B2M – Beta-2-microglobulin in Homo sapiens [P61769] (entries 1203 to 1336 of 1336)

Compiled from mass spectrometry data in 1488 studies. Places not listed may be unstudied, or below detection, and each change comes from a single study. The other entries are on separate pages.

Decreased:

  patient-derived GNS166 glioma stem cells cultured as adherent neural stem cell cultures | 5 µM FRB44 vs untreated | 1.8-fold (n=4)
  patient-derived GNS166 glioma stem cells cultured as adherent neural stem cell cultures | 5 µM FRB56 vs untreated | 1.8-fold (n=4)
  human HEK293 cells | BI03058451 (1 µM, 24 h) vs DMSO | 1.9-fold (n=3)
  human HEK293 cells | cycloheximide (100 µg/ml, 24 h) vs DMSO | 1.8-fold (n=3)
  human HEK293 cells | CC-885 (1 µM, 24 h) vs DMSO | 1.5-fold (n=3)
  human HEK293 wild-type cells | hypoxia (1% O2, 1 week) vs normoxia (21% O2) | 1.6-fold (n=3)
  culture medium of differentiated human HepaRG cells | 10 µM tebufenpyrad (24 h) vs DMSO solvent control | 4.7-fold (n=3)
  culture medium of differentiated human HepaRG cells | 10 µM tebufenpyrad vs DMSO solvent control, 4 h | 1.9-fold (n=3)
  culture medium of differentiated human HepaRG cells | 10 µM tebufenpyrad vs DMSO solvent control, 8 h | 1.8-fold (n=3)
  culture medium of differentiated human HepaRG cells | 10 µM tebufenpyrad vs DMSO solvent control, 24 h | 2.8-fold (n=3)
  hepatic progenitor cells (day 9 of differentiation) derived from human embryonic stem cells | HNF4A DNA-binding domain deletion vs wild type, at day 9 | quantified only in Day 9 WT (n=4)
  immature hepatocytes (day 16 of differentiation) derived from human embryonic stem cells | HNF4A DNA-binding domain deletion vs wild type, at day 16 | quantified only in Day 16 WT (n=4)
  human HFF-1 foreskin fibroblast cells | monkeypox virus infection (24 h) vs mock infection (24 h) | 2.2-fold (n=5)
  human HFFF-TERT fibroblasts | vaccinia virus 12 h vs 18 h mock | 1.3-fold (n=3)
  human HFFF-TERT fibroblasts | vaccinia virus 18 h vs 18 h mock | 1.7-fold (n=3)
  human HMC3 microglial cells | narciclasine (24 h) vs DMSO | 1.5-fold (n=3)
  human Huh7.5 hepatoma cells transduced with lentivirus | Zika virus infection vs mock, in empty-vector control cells | quantified only in control mock (n=4)
  human Huh7.5 hepatoma cells transduced with lentivirus | dengue virus 2 infection vs mock, in empty-vector control cells | quantified only in control mock (n=5)
  H9 human embryonic stem cells differentiating into induced neurons by NGN2 induction | day 4 vs day 0 of neuronal differentiation | 1.6-fold (n=2)
  H9 human embryonic stem cells differentiating into induced neurons by NGN2 induction | day 6 vs day 0 of neuronal differentiation | 2.2-fold (n=2)
  H9 human embryonic stem cells differentiating into induced neurons by NGN2 induction | day 8 vs day 0 of neuronal differentiation | 3.1-fold (n=2)
  H9 human embryonic stem cells differentiating into induced neurons by NGN2 induction | day 10 vs day 0 of neuronal differentiation | 4-fold (n=2)
  H9 human embryonic stem cells differentiating into induced neurons by NGN2 induction | day 12 vs day 0 of neuronal differentiation | 6.6-fold (n=2)
  human iPSC-derived cells carrying doxycycline-inducible NGN2, cultured feeder-free | day 7 of neuronal induction vs undifferentiated iPSCs | 5.4-fold (n=3)
  human iPSC-derived cells carrying doxycycline-inducible NGN2, cultured feeder-free | day 14 of neuronal induction vs undifferentiated iPSCs | 4.6-fold (n=3)
  human K029A melanoma cells | chronic BRAF-inhibitor resistant vs parental, both DMSO-treated | 1.8-fold (n=3)
  human K029A melanoma cells | pitavastatin plus GGPP vs pitavastatin alone, in BRAF-inhibitor resistant cells | 1.5-fold (n=3)
  human KGN granulosa tumor cells | PUM2 siRNA vs non-targeting siRNA | 1.8-fold (n=3)
  culture medium of human kidney PDGFRβ+ mesenchymal cells | TGF-β1 (96 h) vs untreated | 1.4-fold (n=3)
  human LNCaP prostate cancer cells grown in 2D culture | bicalutamide-resistant vs parental | 2.5-fold (n=3)
  human LNCaP prostate cancer cells grown as 3D organoids in matrix | bicalutamide-resistant vs parental | 2.1-fold (n=4)
  human LNCaP prostate cancer cells grown as 3D organoids in matrix | apalutamide-resistant vs parental | 1.7-fold (n=4)
  human LNCaP prostate cancer cells vs human RWPE-1 benign prostate epithelial cells | LNCaP prostate cancer cells vs benign RWPE-1 cells, both in MEM | 2.2-fold (n=3)
  human MCF7 breast cancer cells | tamoxifen-resistant (TAMR) vs parental, both serum-starved and unstimulated | 1.7-fold (n=3)
  human MCF7 breast cancer cells | tamoxifen-resistant (TAMR) cells with 4-hydroxytamoxifen vs parental cells in normal medium | 1.6-fold (n=3)
  human MCF7 breast cancer cells | long-term estrogen deprivation vs parental regular medium | 1.7-fold (n=3)
  human MDA-MB-231 breast cancer cells | Melbourne Medium vs conventional DMEM, both in 2D culture | 1.8-fold (n=4)
  primary human myotubes differentiated in culture from skeletal muscle myoblasts in serum-free medium | day 10 vs day 1 of differentiation, without IGF1 | 1.9-fold (n=4)
  human NCI-H660 cells | compound T (48 h) vs DMSO | 2-fold (n=3)
  3D neural stem cell spheroids derived from human SBAD2 iPSCs by neural induction vs human SBAD2 induced pluripotent stem cells | day 21 neural stem cells vs day 0 iPSCs | quantified only in hiPSC D0 (n=5)
  neutrophil extracellular traps released by human blood neutrophils | PAR2 agonist AC 264613 (100 µM, 3 h) vs untreated | 2.7-fold (n=3)
  conditioned medium of human pancreatic stellate cells | SHP099 vs DMSO | 2-fold (n=3)
  orthotopic tumours from human LNCaP prostate cancer cells grown in the prostate of male nude mice | castration-resistant LNCaP-AI vs hormone-naive LNCaP tumours | 4-fold (n=3)
  human RD embryonal rhabdomyosarcoma cells | STAU1 knockdown vs control | 1.9-fold (n=3)
  human RWPE-1 benign prostate epithelial cells | KSFM vs MEM culture medium in RWPE-1 cells | 2.6-fold (n=3)
  human SH-SY5Y neuroblastoma cells | differentiated vs undifferentiated, wild type | 2.5-fold (n=3)
  human SK-ES-1 Ewing sarcoma cells with doxycycline-inducible EWSR1-FLI1 shRNA | doxycycline-induced EWSR1-FLI1 knockdown vs untreated | 1.7-fold (n=3)
  full-thickness skin biopsies from leg wounds of healthy older adults | 2 days after wounding vs 1 day after wounding | 1.6-fold (n=14)
  full-thickness skin biopsies from leg wounds of healthy older adults | 7 days after wounding vs 1 day after wounding | 1.5-fold (n=14)
  human SK-N-BE2 neuroblastoma cells | VZV infection (48 h) vs uninfected | 1.5-fold (n=12)
  formalin-fixed paraffin-embedded soft tissue sarcoma tumours from patients | synovial sarcoma vs undifferentiated pleomorphic sarcoma | 3.6-fold (n=8)
  human pluripotent stem cells differentiating into cerebral organoids | 4 days vs 0 min of differentiation | 1.6-fold (n=4)
  human pluripotent stem cells differentiating into cerebral organoids | 8 days vs 0 min of differentiation | 1.4-fold (n=4)
  culture supernatant of human THP-1 cells | TNF plus cycloheximide (24 h) vs before treatment | 5.5-fold (n=4)
  human U1 promonocytic cells latently infected with HIV-1 | DON vs untreated | 1.6-fold (n=3)
  human U1 promonocytic cells latently infected with HIV-1 | DON plus prostratin vs untreated | 2.1-fold (n=3)
  culture supernatant of human U937 cells | TNF plus Smac mimetic plus IDN-6556 (3 h) vs untreated | 3.7-fold (n=4)
  culture supernatant of human U937 cells | IDN-6556 added to TNF plus Smac mimetic (3 h) | 2.9-fold (n=4)
  culture supernatant of human U937 cells | TNF plus Smac mimetic plus IDN-6556 (7 h) vs untreated | 8.5-fold (n=4)
  culture supernatant of human U937 cells | IDN-6556 added to TNF plus Smac mimetic (7 h) | 4.4-fold (n=4)
  human U937 promonocytic cells | DON vs untreated | 1.4-fold (n=3)
  human UM-Chor1 chordoma cells expressing Cas9 | TBXT-inhibiting DARPin D4 vs control DARPin E3_5, both with non-targeting sgRNA | 1.8-fold (n=3)

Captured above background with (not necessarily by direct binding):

  newly synthesized proteins enriched by click chemistry from culture medium of human A375 melanoma cells | AHA-labeled newly synthesized protein enrichment vs methionine-only negative control, both untreated | quantified only in AHA control (n=4)
  anti-HA pull-downs from human A549 cells constitutively expressing HA-tagged proteins | HA-calnexin pull-down vs HA tag alone, mock-infected | 2.6-fold (n=4)
  anti-HA pull-downs from human A549 cells constitutively expressing HA-tagged proteins | HA-ATL3 pull-down vs HA tag alone, dengue virus 2 infected | 3.2-fold (n=4)
  anti-HA pull-downs from human A549 cells expressing HA-tagged viral proteins | HA-SARS-CoV-2 ORF3 pull-down vs control pull-down | 5.3-fold (n=4)
  anti-HA pull-downs of ER-enriched post-mitochondrial fractions from human A549 cells | calnexin-HA pull-down vs untagged-cell pull-down, mock-infected | 4.6-fold (n=6)
  streptavidin pull-downs of surface proximity-biotinylated proteins from human BLM melanoma cells | anti-PD-L1 proximity biotinylation pull-down vs IgG1 isotype control | 5.1-fold (n=3)
  anti-FLAG pull-downs from human cells expressing FLAG-tagged constructs | RP11-433J24.5 microprotein pull-down vs FLAG control | quantified only in RP11-433J24.5 bait (n=3)
  neutravidin pull-downs of clicked probe-labeled proteins from human epithelial cancer cells | x-alk-IAA probe with UV vs without UV | quantified only in x-alk-IAA UV (n=4)
  Sec61b pull-downs from human HEK293 cells | wild-type Sec61b pull-down with ER stress-inducing drug vs control pull-down | 3.2-fold (n=2)
  BirA*-FLAG bait BioID streptavidin pull-downs from human Flp-In T-REx 293 cells | Kir2.1 wild-type BioID vs transmembrane control BioID | quantified only in Kir2.1 WT (n=3)
  human L3.6sl pancreatic cancer cells | 3D spheroids (tumor-initiating cell enriched) vs 2D culture | 1.9-fold (n=2)
  anti-galectin-9 immunoprecipitates from human monocyte-derived dendritic cells vs anti-IgG isotype control immunoprecipitates from human monocyte-derived dendritic cells | galectin-9 IP vs isotype IgG IP | 8.3-fold (n=3)
  streptavidin pull-downs of biotinylated proteins from human MRC-5/hTERT lung fibroblasts expressing TurboID fusions | IFNAR1-TurboID vs Lyn11-GFP-TurboID, no IFN-α2 | 4.5-fold (n=2)
  streptavidin pull-downs of biotinylated proteins from human MRC-5/hTERT lung fibroblasts expressing TurboID fusions | IFNAR1-TurboID vs Lyn11-GFP-TurboID, both with IFN-α2 for 20 min | 3.9-fold (n=3)
  streptavidin pull-downs of biotinylated proteins from human MRC-5/hTERT lung fibroblasts expressing TurboID fusions | IFNAR1-TurboID vs Lyn11-GFP-TurboID, both with IFN-α2 for 60 min | 5-fold (n=3)
  streptavidin pull-downs from patient-derived glioblastoma culture U3047MG | endocytosed biotinylated capture vs control capture, hypoxia | quantified only in Endocytosed hypoxia (n=3)
  streptavidin pull-downs from patient-derived glioblastoma culture U3017MG | surface-biotinylated capture vs control capture, hypoxia | 65-fold (n=3)
  streptavidin pull-downs from patient-derived glioblastoma culture U3017MG | endocytosed biotinylated capture vs control capture, hypoxia | 17-fold (n=3)
  streptavidin pull-downs of biotinylated proteins from human RKO cells expressing TurboID-TRIM52 vs streptavidin pull-downs of biotinylated proteins from human RKO cells expressing TurboID-EGFP | TurboID-TRIM52 pull-down vs TurboID-EGFP pull-down, both with epoxomicin | 2.6-fold (n=3)
  NeutrAvidin pull-downs from polarized human T84 cell monolayers on transwell inserts | basolateral biotinylated pull-down vs non-biotinylated background | 24-fold (n=4)
  surface-biotinylated proteins from human U-87 MG glioblastoma cells | biotin-labelled surface pull-down vs no-biotin control | quantified only in U87 biotin (n=3)
  streptavidin pull-downs from human U87MG glioma cells | surface-biotinylated capture vs control capture, normoxia | 69-fold (n=3)
  streptavidin pull-downs from human U87MG glioma cells | endocytosed biotinylated capture vs control capture, normoxia | 40-fold (n=3)
  anti-Cav-1 pull-downs from human XG-21 myeloma cells vs anti-IgG isotype control pull-downs from human XG-21 myeloma cells | Cav-1 pull-down vs IgG isotype control pull-down | 2.1-fold (n=5)

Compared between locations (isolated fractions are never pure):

  Homo sapiens | embryonal carcinoma cells vs foreskin fibroblasts | 33-fold lower (n=3)
  Homo sapiens extracellular vesicles | adipocyte-fraction EVs vs stromal vascular fraction EVs | 1.8-fold lower (n=11)
  Homo sapiens | primary adipocytes vs stromal vascular fraction | 4.4-fold lower (n=7)
  guanidine-HCl extracts of thoracic aortic aneurysm tissue from patients | anion exchange late peak vs protein extract | 13-fold lower (n=4)
  guanidine-HCl extracts of thoracic aortic aneurysm tissue from patients | heparin cation exchange peak vs protein extract | 22-fold lower (n=4)
  Homo sapiens ascites | EV-rich SEC fraction vs bulk protein SEC fraction | 29-fold higher (n=12)
  extracellular vesicles isolated by density gradient from postmortem brain tissue of individuals with Alzheimer's disease | density fraction 4 (endo-lysosomal-enriched EVs) vs fraction 1 (plasma membrane-enriched EVs) | 2.3-fold lower (n=8)
  extracellular vesicles isolated by density gradient from postmortem brain tissue of individuals with Alzheimer's disease | density fraction 7 (mitochondria-enriched EVs) vs fraction 4 (endo-lysosomal-enriched EVs) | 2.5-fold lower (n=8)
  extracellular vesicles isolated by density gradient from postmortem brain tissue of individuals with Alzheimer's disease | density fraction 8 vs fraction 1 | 8.8-fold lower (n=5)
  Homo sapiens cardiac progenitor cells extracellular vesicles | P1 subpopulation vs unfractionated bulk sEVs | 2.4-fold higher (n=4)
  small extracellular vesicles from human cardiac progenitor cell cultures, SEC-separated | P1 vs P2 subpopulation | 2.2-fold higher (n=4)
  small extracellular vesicles from human cardiac progenitor cell cultures, SEC-separated | P3 vs P2 subpopulation | 2-fold lower (n=4)
  Homo sapiens CD4+ T cells | membrane/organelle fraction vs cytosol, resting cells | 5.2-fold higher (n=3)
  cortical brain tissue of healthy adult humans | isolated cerebral vessels vs bulk cortical tissue | 10-fold higher (n=4)
  Homo sapiens cerebrospinal fluid | extracellular vesicles vs input CSF | 6.1-fold lower (n=2, technical repeats)
  Homo sapiens | cultured fibroblasts vs cultured keratinocytes | 2.6-fold higher (n=5)
  Homo sapiens | embryonic stem cells vs foreskin fibroblasts | 8.6-fold lower (n=3)
  Homo sapiens | fibroblasts vs embryonic stem cells | 7.6-fold higher (n=3)
  Homo sapiens | foreskin fibroblasts vs H9 embryonic stem cells | 3.2-fold higher (n=3)
  Homo sapiens | foreskin fibroblasts vs HS980 embryonic stem cells | 2.4-fold higher (n=3)
  Homo sapiens foreskin fibroblasts | nuclear vs cytoplasmic fraction, mock-infected | 4.8-fold lower (n=3)
  Homo sapiens HBMEC/ciB cells | plasma membrane vs crude membrane in HBMEC/ciB cells | 1.6-fold higher (n=3)
  Homo sapiens plasma membrane | HBMEC/ciB vs hCMEC/D3 plasma membrane | 1.9-fold lower (n=3)
  Homo sapiens hCMEC/D3 cells | plasma membrane vs crude membrane in hCMEC/D3 cells | 1.5-fold higher (n=3)
  Homo sapiens | HepG2 cells vs PH5CH hepatocytes | 1.7-fold lower (n=3)
  Homo sapiens | HT-29 cells vs iPSCs | 4.7-fold higher (n=3)
  extracellular vesicles from conditioned medium of human Jurkat cells | 100,000 g pellet vs 10,000 g pellet | 2.5-fold higher (n=3)
  Homo sapiens | KURAMOCHI vs CAOV3 cells | 5.9-fold lower (n=6)
  sorted cells of the IDH1-mutant astrocytoma-derived line LGG275 after growth factor withdrawal | CD44-negative GLAST-negative oligodendrocyte-like cells vs CD44-positive GLAST-positive astrocyte-like cells | 2.5-fold lower (n=3)
  Homo sapiens | low-density vs normal-density neutrophils, both from G-CSF-treated donors | 3.2-fold lower (n=6)
  extracellular vesicles from human MDA-MB-231 breast cancer cells | MoVes vs small EVs | 6.5-fold higher (n=3)
  Homo sapiens | islets vs exocrine tissue, non-pregnant | 2-fold higher (n=6)
  Homo sapiens | regulatory T cells vs conventional CD4+ T cells | 1.9-fold higher (n=3)
  Homo sapiens | RKO cells vs iPSCs | 3.6-fold higher (n=3)
  Homo sapiens cell surface | RS4;11 B-ALL cells vs EBV B lymphoblastoid cells | 6-fold lower (n=3)
  Homo sapiens | SCC-25 cells vs HSC-6 cells | 7.6-fold higher (n=3)
  Homo sapiens | skull vs pelvis | 3.1-fold lower (n=15)
  human SW480 colorectal cancer cells | small extracellular vesicles vs cell lysate | 32-fold higher (n=3)
  human SW480 colorectal cancer cells | large extracellular vesicles vs cell lysate | 28-fold higher (n=3)
  human SW480 colorectal cancer cells | small membrane-bound remnants vs cell lysate | 6.5-fold higher (n=3)
  human SW620 colorectal cancer cells | small extracellular vesicles vs cell lysate | 21-fold higher (n=3)
  human SW620 colorectal cancer cells | large extracellular vesicles vs cell lysate | 21-fold higher (n=3)
  human SW620 colorectal cancer cells | small membrane-bound remnants vs cell lysate | 10-fold higher (n=3)
  Homo sapiens | fibroblast-like synoviocytes vs mesenchymal stromal cells | 2.7-fold higher (n=5)
  Homo sapiens | synovial fluid vs blood plasma | 2.2-fold higher (n=9)
  Homo sapiens | whole adipose tissue vs stromal vascular fraction | 1.6-fold lower (n=7)
  laser-microdissected formalin-fixed post-mortem human brain tissue | white matter vs cortex in control brain | 2.5-fold higher (n=3)

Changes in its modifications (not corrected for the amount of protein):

  K68 acetylation (P61769): human HAP1 cells | HDAC3 knockout with catalytically inactive HDAC3 vs wild type | 1.9-fold lower (n=3)